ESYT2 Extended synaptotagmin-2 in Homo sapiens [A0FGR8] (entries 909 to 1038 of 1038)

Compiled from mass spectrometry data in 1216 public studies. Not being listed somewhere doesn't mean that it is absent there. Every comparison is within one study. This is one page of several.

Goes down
- day 70 vs day 0 of differentiation, in human cerebral organoids derived from stem cells: 1.4x (n=4)
- day 120 vs day 0 of differentiation, in human cerebral organoids derived from stem cells: 1.4x (n=4)
- Barrett's esophagus vs normal esophagus, in esophageal biopsies from humans: 15x (n=5)
- CSC-enriched spheroids in serum-free 3D culture vs adherent parental cells in serum-containing medium, in human HCT116 colorectal cancer cells: 3.3x (n=3)
- MFN2-FLAG re-expression vs MFN2 knockout, in human HEK293 cells: 1.5x (n=5)
- iPSC 201B7 vs parental dermal fibroblasts, in human induced pluripotent stem cells 201B7 vs human dermal fibroblasts HDF1388 in culture: 14x (n=3)
- aneurysm tissue without thrombus vs control aorta, in infrarenal abdominal aorta tissue from human adults: 3x (n=5)
- day 34 vs day 22 of differentiation, in kidney organoids differentiated from human induced pluripotent stem cells: 2.1x (n=3)
- long-term estrogen-deprived (LTED) vs parental, both serum-starved and unstimulated, in human MCF7 breast cancer cells: 1.8x (n=3)
- long-term estrogen-deprived (LTED) cells in their own estrogen-free medium vs parental cells in normal medium, in human MCF7 breast cancer cells: 1.7x (n=3)
- long-term estrogen deprivation vs parental regular medium, in human MCF7 breast cancer cells: 1.6x (n=3)
- CPYPP (10 µM, 24 h) vs untreated, in human MDA-MB-435 cells: 1.5x (n=2)
- M2c (M-CSF, then IL-10) vs M1 (GM-CSF, then LPS and IFN-γ), in primary human monocyte-derived macrophages differentiated in vitro from blood CD14+ monocytes: 2.2x (n=4)
- doxycycline-induced CDS2 knockout vs DMSO vehicle, in human OMM2.5 uveal melanoma cells expressing Cas9 with a doxycycline-inducible CDS2 sgRNA: 1.4x (n=3)
- CDS2 knockout vs control sgRNA, in human SK-MEL-2 melanoma cells: 1.6x (n=4)
- periprosthetic joint infection vs non-infectious arthroplasty failure, in sonicate fluid from arthroplasty components removed at revision surgery from people: 3.2x (n=24)
- chronic vs acute stimulation at day 6, in in vitro stimulated primary human T cells: 1.8x (n=3)
- chronic vs acute stimulation at day 8, in in vitro stimulated primary human T cells: 1.9x (n=3)
- TBXT-inhibiting DARPin D4 vs control DARPin E3_5, both with non-targeting sgRNA, in human UM-Chor1 chordoma cells expressing Cas9: 3.1x (n=3)
- TBXT-inhibiting DARPin D4 vs control DARPin E3_5, both with IGFBP3 knockout, in human UM-Chor1 chordoma cells expressing Cas9: 2.6x (n=3)
- reconditioning with whole blood vs decellularized, in tissue-engineered human veins: 1.3x (n=15)
- TA shRNA knockdown vs wild type (10 days), in human WaGa Merkel cell carcinoma cells: 1.6x (n=3)

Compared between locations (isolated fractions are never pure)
- embryonal carcinoma cells vs foreskin fibroblasts, in Homo sapiens: quantified only in Fibroblasts (n=3)
- late vs early endosomes, infected without amphotericin B, in Homo sapiens A549 cells: 2.4x lower (n=3)
- density fraction 4 (endo-lysosomal-enriched EVs) vs fraction 1 (plasma membrane-enriched EVs), in extracellular vesicles isolated by density gradient from postmortem brain tissue of individuals with Alzheimer's disease: 1.9x higher (n=8)
- milk fat globule membrane fraction vs intact milk fat globules, in washed milk fat globules from human breast milk: 3.2x higher (n=12)
- immune-enriched vs tumor-enriched cellular neighborhood, in archival FFPE triple-negative breast cancer tissue, laser-microdissected cellular neighborhoods: 1.6x lower (n=4)
- membrane/organelle fraction vs cytosol, resting cells, in Homo sapiens CD4+ T cells: 3.1x higher (n=3)
- CD8+ T cells vs B cells, in Homo sapiens: quantified only in CD8 T cells (n=4)
- isolated cerebral vessels vs bulk cortical tissue, in cortical brain tissue of healthy adult humans: 6.2x higher (n=4)
- embryonic stem cells vs foreskin fibroblasts, in Homo sapiens: 18x lower (n=3)
- fibroblasts vs embryonic stem cells, in Homo sapiens: 6.5x higher (n=3)
- fibroblasts vs iPSCs, in Homo sapiens: 4x higher (n=3)
- foreskin fibroblasts vs H9 embryonic stem cells, in Homo sapiens: 1.8x higher (n=3)
- foreskin fibroblasts vs HS980 embryonic stem cells, in Homo sapiens: 1.6x higher (n=3)
- nuclear vs cytoplasmic fraction, mock-infected, in Homo sapiens foreskin fibroblasts: 2.1x lower (n=3)
- tumor cell regions vs cancer-associated fibroblast regions, in Homo sapiens: 2.1x lower (n=3)
- HCT116 vs HCT15 cells, both with BSA vehicle, in Homo sapiens: 1.9x higher (n=6)
- microsomes vs cell lysate, in human HEK293T cells expressing cleavable epitope-tagged REEP5: 2x higher (n=3)
- microsomes vs cell lysate, in human HEK293T cells expressing cleavable epitope-tagged SEC61b: 2.2x higher (n=3)
- hepatic stellate cells vs hepatocytes, in Homo sapiens: 2.6x higher (n=3)
- HLE cells vs PH5CH hepatocytes, in Homo sapiens: 2x lower (n=3)
- HT-29 cells vs iPSCs, in Homo sapiens: 2.2x higher (n=3)
- neurites vs somata, wild-type ZNF804A, in Homo sapiens iPSC-derived cortical neurons: 1.6x higher (n=5)
- KURAMOCHI vs NIHOVCAR3 cells, in Homo sapiens: 3x higher (n=6)
- KURAMOCHI vs CAOV3 cells, in Homo sapiens: 1.5x higher (n=6)
- MCF-7 vs HEK293 cells, in Homo sapiens: 2.2x higher (n=3)
- MoVes vs small EVs, in extracellular vesicles from human MDA-MB-231 breast cancer cells: 3.6x higher (n=3)
- SCC-25 cells vs HSC-6 cells, in Homo sapiens: 1.6x lower (n=3)
- fibroblast-like synoviocytes vs mesenchymal stromal cells, in Homo sapiens: 1.6x higher (n=5)
- extruded nanovesicles vs whole cell lysate, in Homo sapiens trophectoderm stem cells: 2.8x higher (n=5)
- extracellular vesicles vs whole cell lysate, in Homo sapiens trophectoderm stem cells: 1.8x lower (n=6)

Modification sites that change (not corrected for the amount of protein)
- K659 acetylation (A0FGR8): MS-275 (3 µM, 24 h) vs untreated, in human HAP1 cells: 1.6x higher (n=3)
- S688 phosphorylation (A0FGR8): 10% serum (10 min) vs untreated, in human cardiac myocytes (HCM) in culture: 22x higher (n=4)
- S688 phosphorylation (A0FGR8): 10% serum (10 min) vs untreated, in human MIA PaCa-2 cells: 37x higher (n=4)
- S688 phosphorylation (A0FGR8): differentiated adipocytes (solvent) vs preadipocytes, in differentiated human SGBS adipocytes at day 12 vs human SGBS preadipocytes: 3x higher (n=4)
- S691 phosphorylation (A0FGR8): hypoxia and glucose deprivation vs normoxia and glucose-replete, in human 5637 bladder cancer cells: quantified only in 5637 normoxia (n=3)
- S691 phosphorylation (A0FGR8): 10% serum (10 min) vs untreated, in human BT-474 cells: 3.3x higher (n=4)
- S691 phosphorylation (A0FGR8): 10% serum (10 min) vs untreated, in human cardiac myocytes (HCM) in culture: 3.4x higher (n=4)
- S691 phosphorylation (A0FGR8): 10% serum (10 min) vs untreated, in human HaCaT cells: 18x higher (n=4)
- S691 phosphorylation (A0FGR8): Salmonella infection (30 min) vs uninfected, in human HCT116 cells: 1.8x lower (n=3)
- S691 phosphorylation (A0FGR8): Salmonella infection (2 h) vs uninfected, in human HCT116 cells: 2.3x lower (n=3)
- S691 phosphorylation (A0FGR8): doxycycline-induced KRAS G12D vs vehicle, in human iPSC-derived alveolar epithelial type 2 cells carrying doxycycline-inducible KRAS G12D: 1.5x higher (n=4)
- S691 phosphorylation (A0FGR8): 500 nM HSND80 (24 h) vs DMSO, in human MDA-MB-231 breast cancer cells: 6.7x higher (n=4)
- S691 phosphorylation (A0FGR8): 10% serum (10 min) vs untreated, in human MIA PaCa-2 cells: 2.1x higher (n=4)
- S691 phosphorylation (A0FGR8): 10% serum (10 min) vs untreated, in human ML-1 cells: 1.6x higher (n=4)
- S691 phosphorylation (A0FGR8): vvDD-IL2 vaccinia virus infection vs mock, in human PANC-1 pancreatic carcinoma cells: 1.3x higher (n=4)
- S691 phosphorylation (A0FGR8): ZNF217 knockout vs wild type, in human RC-K8 lymphoma cell clones: 1.9x lower (n=4)
- S691 phosphorylation (A0FGR8): differentiated adipocytes (solvent) vs preadipocytes, in differentiated human SGBS adipocytes at day 12 vs human SGBS preadipocytes: 4.8x higher (n=4)
- S693 phosphorylation (A0FGR8): hypoxia and glucose deprivation vs normoxia and glucose-replete, in human 5637 bladder cancer cells: quantified only in 5637 normoxia (n=3)
- S693 phosphorylation (A0FGR8): 10% serum (10 min) vs untreated, in human cardiac myocytes (HCM) in culture: 1.6x higher (n=4)
- S693 phosphorylation (A0FGR8): differentiated adipocytes (solvent) vs preadipocytes, in differentiated human SGBS adipocytes at day 12 vs human SGBS preadipocytes: 4.7x higher (n=4)
- S736 phosphorylation (A0FGR8): 10% serum (10 min) vs untreated, in human cardiac myocytes (HCM) in culture: 210x lower (n=4)
- S736 phosphorylation (A0FGR8): 10% serum (10 min) vs untreated, in human DLD-1 cells: 110x lower (n=4)
- S736 phosphorylation (A0FGR8): 10% serum (10 min) vs untreated, in human HaCaT cells: 65x lower (n=4)
- S738 phosphorylation (A0FGR8): hypoxia and glucose deprivation vs normoxia and glucose-replete, in human 5637 bladder cancer cells: 4.2x higher (n=3)
- S738 phosphorylation (A0FGR8): 10% serum (10 min) vs untreated, in human cardiac myocytes (HCM) in culture: 1.5x higher (n=4)
- S738 phosphorylation (A0FGR8): Salmonella infection (30 min) vs uninfected, in human HCT116 cells: 2.1x higher (n=3)
- S738 phosphorylation (A0FGR8): Salmonella infection for 2 h vs 30 min, in human HCT116 cells: 1.6x lower (n=3)
- S738 phosphorylation (A0FGR8): 10% serum (10 min) vs untreated, in human MIA PaCa-2 cells: 1.7x higher (n=4)
- S738 phosphorylation (A0FGR8): 10% serum (10 min) vs untreated, in human ML-1 cells: 1500x higher (n=4)
- S738 phosphorylation (A0FGR8): cisplatin for 24 h vs untreated, V5-CT45 cells, in human OVCAR5 ovarian cancer cells: 1.6x lower (n=4)
- S738 phosphorylation (A0FGR8): 2 µM rosiglitazone vs solvent control, in differentiated human SGBS adipocytes at day 12: 2.6x lower (n=4)
- S738 phosphorylation (A0FGR8): hypoxia and glucose deprivation vs normoxia and glucose-replete, in human T24 bladder cancer cells: 6.4x higher (n=3)
- S739 phosphorylation (A0FGR8): hypoxia and glucose deprivation vs normoxia and glucose-replete, in human 5637 bladder cancer cells: 2.5x higher (n=3)
- S739 phosphorylation (A0FGR8): activation for 6 h vs unstimulated, in human Jurkat T cells: 1.6x lower (n=3)
- S739 phosphorylation (A0FGR8): 2 µM rosiglitazone vs solvent control, in differentiated human SGBS adipocytes at day 12: 2.6x lower (n=4)
- S739 phosphorylation (A0FGR8): differentiated adipocytes (solvent) vs preadipocytes, in differentiated human SGBS adipocytes at day 12 vs human SGBS preadipocytes: 2.2x higher (n=4)
- S739 phosphorylation (A0FGR8): SCF (8 min) vs untreated, in human skin-derived mast cells cultured from skin: 2.5x lower (n=3)
- S739 phosphorylation (A0FGR8): SCF (30 min) vs untreated, in human skin-derived mast cells cultured from skin: 2.1x lower (n=3)
- S739 phosphorylation (A0FGR8): SCF (8 min) vs untreated, in human skin-derived mast cells cultured from foreskin tissue: 2.5x lower (n=3)
- S739 phosphorylation (A0FGR8): SCF (30 min) vs untreated, in human skin-derived mast cells cultured from foreskin tissue: 2.1x lower (n=3)
- S739 phosphorylation (A0FGR8): lipid-tethered Siglec-9 glycopolypeptide vs vehicle, both with LPS for 5 min, in CMAS knockout THP-1 macrophages stimulated with LPS: 1.3x lower (n=3)
- S743 phosphorylation (A0FGR8): hypoxia and glucose deprivation vs normoxia and glucose-replete, in human 5637 bladder cancer cells: quantified only in 5637 normoxia (n=3)
- S743 phosphorylation (A0FGR8): 10% serum (10 min) vs untreated, in human cardiac myocytes (HCM) in culture: 1.7x higher (n=4)
- S743 phosphorylation (A0FGR8): activation for 6 h vs unstimulated, in human Jurkat T cells: 3.1x higher (n=3)
- S743 phosphorylation (A0FGR8): activation for 18 h vs unstimulated, in human Jurkat T cells: 5.9x higher (n=3)
- S743 phosphorylation (A0FGR8): SCF (30 min) vs untreated, in human skin-derived mast cells cultured from skin: 2.1x higher (n=3)
- S743 phosphorylation (A0FGR8): SCF (30 min) vs untreated, in human skin-derived mast cells cultured from foreskin tissue: 2.1x higher (n=3)
- S743 phosphorylation (A0FGR8): LB-100 (4 µM, 12 h) vs untreated, in human SW-480 colorectal adenocarcinoma cells: 2.1x higher (n=4)
- S748 phosphorylation (A0FGR8): cisplatin for 24 h vs untreated, V5-CT45 cells, in human OVCAR5 ovarian cancer cells: 4.6x higher (n=4)
- S755 phosphorylation (A0FGR8): differentiated adipocytes (solvent) vs preadipocytes, in differentiated human SGBS adipocytes at day 12 vs human SGBS preadipocytes: 4.8x higher (n=4)
- S755 phosphorylation (A0FGR8): MRTX1257 (72 h) vs DMSO, in human SW837 colorectal cancer cells: 1.5x higher (n=4)
- S755 phosphorylation (A0FGR8): 10 µM L41 (72 h) vs untreated, in human U251 glioblastoma cells: 5.3x lower (n=4)
- S755 phosphorylation (A0FGR8): 10 µM ALGERNON (72 h) vs untreated, in human U251 glioblastoma cells: 2.6x lower (n=4)
- S758 phosphorylation (A0FGR8): 10% serum (10 min) vs untreated, in human BT-474 cells: 1.6x lower (n=4)
- S758 phosphorylation (A0FGR8): 10% serum (10 min) vs untreated, in human DLD-1 cells: 1.8x lower (n=4)
- S758 phosphorylation (A0FGR8): okadaic acid vs untreated, in human retinal pigment epithelial cells: 1.5x lower (n=3)
- S758 phosphorylation (A0FGR8): differentiated adipocytes (solvent) vs preadipocytes, in differentiated human SGBS adipocytes at day 12 vs human SGBS preadipocytes: 6x higher (n=4)
- S761 phosphorylation (A0FGR8): 10% serum (10 min) vs untreated, in human BT-474 cells: 1.6x lower (n=4)
- S761 phosphorylation (A0FGR8): okadaic acid vs untreated, in human retinal pigment epithelial cells: 1.8x higher (n=3)
- S761 phosphorylation (A0FGR8): DYRK1A(WT)-SFB overexpression vs parental, in human RPE-1 retinal pigment epithelial cells: 1.4x higher (n=4)
- S761 phosphorylation (A0FGR8): kinase-dead DYRK1A(K188R)-SFB vs wild-type DYRK1A-SFB overexpression, in human RPE-1 retinal pigment epithelial cells: 1.3x lower (n=4)
- S761 phosphorylation (A0FGR8): differentiated adipocytes (solvent) vs preadipocytes, in differentiated human SGBS adipocytes at day 12 vs human SGBS preadipocytes: 5.6x higher (n=4)
- S761 phosphorylation (A0FGR8): MRTX1257 (72 h) vs DMSO, in human SW837 colorectal cancer cells: 1.4x higher (n=4)
- T684 phosphorylation (A0FGR8): differentiated adipocytes (solvent) vs preadipocytes, in differentiated human SGBS adipocytes at day 12 vs human SGBS preadipocytes: 3x higher (n=4)
- T701 phosphorylation (A0FGR8): 10% serum (10 min) vs untreated, in human cardiac myocytes (HCM) in culture: 4.2x lower (n=4)
- T701 phosphorylation (A0FGR8): 10% serum (10 min) vs untreated, in human HaCaT cells: 85x lower (n=4)
- T701 phosphorylation (A0FGR8): monkeypox virus infection (24 h) vs mock, in human foreskin fibroblast HFF-1 cells: quantified only in MPXV 24 h (n=5)
- T701 phosphorylation (A0FGR8): 10% serum (10 min) vs untreated, in human ML-1 cells: 2.3x lower (n=4)
- T701 phosphorylation (A0FGR8): 2 µM rosiglitazone vs solvent control, in differentiated human SGBS adipocytes at day 12: 11x lower (n=4)
- T705 phosphorylation (A0FGR8): 10% serum (10 min) vs untreated, in human HaCaT cells: 3x lower (n=4)
- T705 phosphorylation (A0FGR8): monkeypox virus infection (24 h) vs mock, in human foreskin fibroblast HFF-1 cells: 1.8x higher (n=5)
- T705 phosphorylation (A0FGR8): 2 µM rosiglitazone vs solvent control, in differentiated human SGBS adipocytes at day 12: 11x lower (n=4)
- T705 phosphorylation (A0FGR8): differentiated adipocytes (solvent) vs preadipocytes, in differentiated human SGBS adipocytes at day 12 vs human SGBS preadipocytes: quantified only in solvent (n=4)
- T705 phosphorylation (A0FGR8): LB-100 (4 µM, 12 h) vs untreated, in human SW-480 colorectal adenocarcinoma cells: 1.7x lower (n=4)
- T753 phosphorylation (A0FGR8): activation for 15 min vs unstimulated, in human Jurkat T cells: 2.6x higher (n=3)
- T753 phosphorylation (A0FGR8): activation for 6 h vs unstimulated, in human Jurkat T cells: 1.8x higher (n=3)
- T753 phosphorylation (A0FGR8): activation for 18 h vs unstimulated, in human Jurkat T cells: 2.2x higher (n=3)
- T753 phosphorylation (A0FGR8): differentiated adipocytes (solvent) vs preadipocytes, in differentiated human SGBS adipocytes at day 12 vs human SGBS preadipocytes: quantified only in solvent (n=4)